Title: PF3D7_1007200, Rho GTPase-activating protein, putative in Plasmodium falciparum

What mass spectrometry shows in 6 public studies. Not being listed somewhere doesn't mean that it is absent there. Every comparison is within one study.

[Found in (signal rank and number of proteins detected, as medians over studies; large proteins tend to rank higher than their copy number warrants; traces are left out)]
* cultured cells (Plasmodium falciparum with Homo sapiens) — #920 of 2500 (1 study)
* stage V gametocytes — #890 of 2300 (1 study)
* cultured cells — #1400 of 3800 (2 studies, 1100 to 1800)
* gametocytes — #1700 of 4300 (1 study)
* asexual blood stage (Plasmodium falciparum with Homo sapiens) — #3600 of 5900 (1 study)

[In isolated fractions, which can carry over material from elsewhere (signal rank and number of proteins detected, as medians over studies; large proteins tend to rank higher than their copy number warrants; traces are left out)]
* gametocytes, 45-60% sucrose fraction — #300 of 1700 (1 study)
* gametocytes, 35-45% sucrose fraction — #500 of 1700 (1 study)